Proteome of human stem cell-derived cerebral organoids (1 to 339 of 6102)

Cerebral organoids are three-dimensional tissues grown from human pluripotent stem cells that self-organize into layers resembling parts of the developing brain. These organoids were grown from a single human stem cell line under normal conditions and analysed whole.

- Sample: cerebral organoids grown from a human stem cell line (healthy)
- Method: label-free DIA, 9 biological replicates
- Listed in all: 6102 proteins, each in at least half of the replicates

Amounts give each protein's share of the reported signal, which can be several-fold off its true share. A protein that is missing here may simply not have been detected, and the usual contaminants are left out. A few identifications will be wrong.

Rank	Gene	Accession	Share (ppm)
1	H2AX/H2AC21	P16104	66000
2	GAPDH	P04406	30000
3	TUBA1C	Q9BQE3	30000
4	H4C1	P62805	25000
5	PKM	P14618	25000
6	H3-3A/H3-7	P84243	24000
7	ACTB/ACTG1	P60709	21000
8	ENO1	P06733	18000
9	H2BC12L/H2BC18/H2BC14	P57053	17000
10	TUBB2A/TUBB2B	Q13885	16000
11	TUBB8B/TUBB4A/TUBB/…	A6NNZ2	15000
12	PGK1	P00558	8600
13	DPYSL3	Q14195	8500
14	DPYSL2	Q16555	7500
15	ALDOA	P04075	7100
16	TPI1	P60174	6800
17	GSTP1	P09211	6200
18	MIF	P14174	6200
19	ANXA5	P08758	6100
20	LDHB	P07195	5700
21	TUBB	P07437	5700
22	GPI	P06744	5000
23	CKB	P12277	4700
24	LAMB1	P07942	4700
25	PDIA3	P30101	4500
26	HSPA8	P11142	4500
27	UCHL1	P09936	4300
28	H1-4/H1-3/H1-2	P10412	4200
29	DPYS/CRMP1/DPYSL3	Q14117	4200
30	HSPA5	P11021	4200
31	POTEF/POTEI/ACTB/…	A5A3E0	4100
32	LAMA1	P25391	3900
33	HNRNPA2B1	P22626	3900
34	LAMC1	P11047	3900
35	CALR	P27797	3900
36	CRMP1	Q14194	3700
37	ANXA6	P08133	3600
38	ENO2	P09104	3500
39	HNRNPC	P07910	3400
40	TUBB4A	P04350	3200
41	GFAP	P14136	3200
42	HSPA1L	P34931	3100
43	VIM	P08670	3100
44	EEF2	P13639	3000
45	TNC	P24821	3000
46	HNRNPD	Q14103	3000
47	ISYNA1	Q9NPH2	3000
48	MDH2	P40926	2900
49	YWHAZ	P63104	2900
50	PPIA	P62937	2900
51	GANAB	Q14697	2800
52	FSCN1	Q16658	2800
53	GDI1	P31150	2700
54	PRDX2	P32119	2700
55	TKT	P29401	2700
56	TUBB4B	P68371	2400
57	YWHAG	P61981	2400
58	TUBA4A	P68366	2400
59	PGD	P52209	2300
60	EEF1A2	Q05639	2300
61	TUBAL3/TUBA4A/TUBA1C/…	A6NHL2	2300
62	CALM1/CALM2/CALM3	P0DP23	2300
63	MSN	P26038	2300
64	P4HB	P07237	2300
65	CA2	P00918	2300
66	PSAT1	Q9Y617	2200
67	HSPA9	P38646	2200
68	RPS27A/UBA52	P62979	2100
69	VCP	P55072	2100
70	NCL	P19338	2100
71	DPYSL5	Q9BPU6	2100
72	TUBB2B	Q9BVA1	2000
73	MAP2	P11137	2000
74	FABP7	O15540	2000
75	LDHA	P00338	2000
76	UBA1	P22314	2000
77	PRDX1	Q06830	2000
78	SRSF3	P84103	2000
79	GSN	P06396	2000
80	PARK7	Q99497	1900
81	YWHAE	P62258	1900
82	LMNA	P02545	1900
83	GGH	Q92820	1900
84	PTPRZ1	P23471	1900
85	HSPD1	P10809	1800
86	ACO2	Q99798	1800
87	GOT2	P00505	1800
88	PRDX6	P30041	1800
89	NPEPPS	P55786	1800
90	H1-5	P16401	1700
91	PEBP1	P30086	1700
92	NME1/NME2	P15531	1700
93	HSPA1A/HSPA1B	P0DMV8	1700
94	HNRNPA1	P09651	1700
95	VCAN	P13611	1600
96	ESD	P10768	1600
97	H2AC18	Q6FI13	1600
98	H2AC4/H2AC18/H2AC25	P04908	1600
99	MAPT	P10636	1600
100	PSMA1	P25786	1500
101	HNRNPU	Q00839	1500
102	WDR1	O75083	1500
103	EZR	P15311	1400
104	CS	O75390	1400
105	NARS2	Q96I59	1400
106	TUBB3	Q13509	1400
107	AKR1B1	P15121	1400
108	MAP1B	P46821	1400
109	MDH1	P40925	1400
110	SFPQ	P23246	1400
111	H2AC21	Q8IUE6	1400
112	HSPB1	P04792	1400
113	PDIA4	P13667	1300
114	CFL1	P23528	1300
115	TPP1	O14773	1300
116	IDH2	P48735	1300
117	RAN	P62826	1300
118	MAP4	P27816	1300
119	STIP1	P31948	1300
120	BASP1	P80723	1300
121	ANXA2	P07355	1300
122	PRDX3	P30048	1300
123	RBP1	P09455	1300
124	CNDP2	Q96KP4	1200
125	LGALS3BP	Q08380	1200
126	RPSA	P08865	1200
127	PRCP	P42785	1200
128	ATP5F1B	P06576	1200
129	HSPA4	P34932	1200
130	TALDO1	P37837	1200
131	RACK1	P63244	1100
132	MARCKS	P29966	1100
133	ALDH9A1	P49189	1100
134	ALDOC	P09972	1100
135	NCAN	O14594	1100
136	PRDX4	Q13162	1100
137	AHCY	P23526	1100
138	ATP5F1A	P25705	1100
139	PPIB	P23284	1000
140	EEF1A1/EEF1A1P5	P68104	1000
141	NES	P48681	1000
142	ASS1	P00966	1000
143	ACTR1B/ACTR1A	P42025	1000
144	FHL1	Q13642	1000
145	SELENBP1	Q13228	1000
146	NPEPPSL1/NPEPPS	A6NEC2	990
147	SRSF7	Q16629	990
148	H2BC26	Q8N257	980
149	IGFBP7	Q16270	980
150	NPM1	P06748	980
151	NUTF2	P61970	960
152	H2BC18/H2BC26/H2BC14	Q5QNW6	950
153	GLO1	Q04760	950
154	NAGA	P17050	950
155	HSPG2	P98160	930
156	FLNA	P21333	930
157	GLUD1/GLUD2	P00367	930
158	PFN2	P35080	930
159	DLST	P36957	930
160	H1-0	P07305	930
161	STMN1	P16949	920
162	SRSF1	Q07955	920
163	FUS	P35637	920
164	TNNC2	P02585	920
165	QPRT	Q15274	910
166	YWHAQ	P27348	910
167	ALDH1A1	P00352	910
168	PRDX5	P30044	900
169	SEPTIN7	Q16181	900
170	GNS	P15586	880
171	TRIM28	Q13263	880
172	EWSR1	Q01844	870
173	ALDH5A1	P51649	870
174	CALU	O43852	870
175	DDAH1	O94760	870
176	MACROH2A1	O75367	870
177	CTSD	P07339	870
178	ST13/ST13P5	P50502	860
179	ABCB6	Q9NP58	850
180	GOT1	P17174	840
181	CNTN1	Q12860	840
182	FTL	P02792	830
183	PRKCSH	P14314	830
184	PSMA4	P25789	820
185	NID1	P14543	820
186	ANXA1	P04083	810
187	ERP44	Q9BS26	810
188	SCRN1	Q12765	810
189	SERPINB6	P35237	800
190	ATP6V1A	P38606	800
191	IDH1	O75874	800
192	GSR	P00390	790
193	HNRNPR	O43390	790
194	HSPE1	P61604	790
195	CUTA	O60888	780
196	PSMA6	P60900	780
197	PFN1	P07737	770
198	HSPA6	P17066	770
199	LASP1	Q14847	760
200	HINT1	P49773	760
201	VPS35	Q96QK1	760
202	FTH1	P02794	750
203	HSP90AA1	P07900	750
204	SGSH	P51688	750
205	NEFM	P07197	740
206	RCN1	Q15293	740
207	CBR1	P16152	730
208	GDI2	P50395	720
209	RPL22	P35268	720
210	ECH1	Q13011	720
211	FUCA1	P04066	710
212	AGRN	O00468	710
213	DCX	O43602	710
214	CLU	P10909	710
215	ANP32A	P39687	710
216	FUBP1	Q96AE4	710
217	BLMH	Q13867	700
218	RPL5	P46777	700
219	DPYSL4	O14531	700
220	AKR1A1	P14550	700
221	SFN	P31947	690
222	HNRNPK	P61978	690
223	RPL10A	P62906	690
224	H1-2	P16403	680
225	FBLN1	P23142	680
226	GSS	P48637	680
227	PGAM1	P18669	680
228	ADD1	P35611	680
229	LAP3	P28838	670
230	RO60	P10155	670
231	SOD1	P00441	670
232	PFKM	P08237	660
233	RPS25	P62851	660
234	XRCC6	P12956	660
235	SSB	P05455	660
236	KHSRP	Q92945	660
237	ISOC1	Q96CN7	650
238	HEXA	P06865	650
239	HK1	P19367	640
240	NARS1	O43776	640
241	GLOD4	Q9HC38	640
242	ADH5	P11766	640
243	RPL4	P36578	630
244	SHMT2	P34897	630
245	CRYZ	Q08257	630
246	ABAT	P80404	630
247	COL18A1	P39060	620
248	RPL7A	P62424	620
249	HMGB1	P09429	620
250	PFKP	Q01813	620
251	NONO	Q15233	620
252	RPL14	P50914	620
253	PSMA7	O14818	610
254	HSP90B1	P14625	610
255	PGAM2/PGAM1	P15259	610
256	HNRNPA3	P51991	600
257	ERP29	P30040	600
258	ALDH7A1	P49419	600
259	AHNAK	Q09666	590
260	PAICS	P22234	590
261	PAFAH1B2	P68402	590
262	ACTR3	P61158	580
263	PYGB	P11216	580
264	PTGES3	Q15185	580
265	XPNPEP1	Q9NQW7	570
266	HSP90AB1	P08238	570
267	DDX39A/DDX39B	O00148	570
268	NAP1L4	Q99733	570
269	CLIC1	O00299	570
270	SERPINH1	P50454	570
271	ANP32B	Q92688	570
272	ACTG2/ACTA1	P63267	560
273	INA	Q16352	560
274	RBMX/RBMXL1	P38159	560
275	DLD	P09622	560
276	ALDH6A1	Q02252	550
277	H3-7	Q5TEC6	550
278	IMPDH2	P12268	550
279	SNRNP70	P08621	550
280	HDHD2	Q9H0R4	550
281	BCAN	Q96GW7	550
282	GPX1	P07203	550
283	HNRNPDL	O14979	540
284	AK1	P00568	540
285	SPTAN1	Q13813	540
286	HEXB	P07686	540
287	RPL8	P62917	540
288	RAD23B	P54727	530
289	DDB1	Q16531	530
290	PRKDC	P78527	530
291	PSIP1	O75475	520
292	CSTB	P04080	520
293	LTA4H	P09960	520
294	PAFAH1B1	P43034	520
295	RPL3	P39023	520
296	MACROH2A2	Q9P0M6	510
297	PSMB2	P49721	510
298	CLTC	Q00610	510
299	RPL7	P18124	510
300	XRCC5	P13010	510
301	ARPC4	P59998	500
302	APEH	P13798	500
303	CMPK1	P30085	490
304	ACOT7	O00154	490
305	ARPC3	O15145	490
306	FH	P07954	490
307	TUBB6	Q9BUF5	490
308	SEPTIN2	Q15019	490
309	NASP	P49321	490
310	PA2G4	Q9UQ80	490
311	LMNB2	Q03252	490
312	NAP1L1	P55209	490
313	FKBP1A	P62942	480
314	SYNCRIP	O60506	480
315	DPP7	Q9UHL4	480
316	HADH	Q16836	480
317	CAPZB	P47756	480
318	NID2	Q14112	480
319	ACAT1	P24752	480
320	RDX	P35241	480
321	ALDH2	P05091	480
322	LSAMP	Q13449	480
323	SOD2	P04179	480
324	PSMC3	P17980	470
325	PFKL	P17858	470
326	GAP43	P17677	470
327	FKBP4	Q02790	470
328	PPA1	Q15181	460
329	AARS1	P49588	450
330	EIF5A	P63241	450
331	SRRM2	Q9UQ35	450
332	DBN1	Q16643	450
333	DCTN2	Q13561	450
334	HDGF	P51858	450
335	ARSA	P15289	450
336	YWHAB	P31946	440
337	APEX1	P27695	440
338	PPA2	Q9H2U2	440
339	ACO1	P21399	440

Besides glycolytic enzymes, tubulins and histones, the most abundant proteins include neuronal markers such as DPYSL2, DPYSL3, CRMP1, UCHL1 and gamma-enolase (ENO2), along with the astroglial intermediate filaments GFAP and vimentin. Laminin chains LAMA1, LAMB1 and LAMC1 rank high, and part of their signal may come from the basement-membrane matrix used to embed organoids.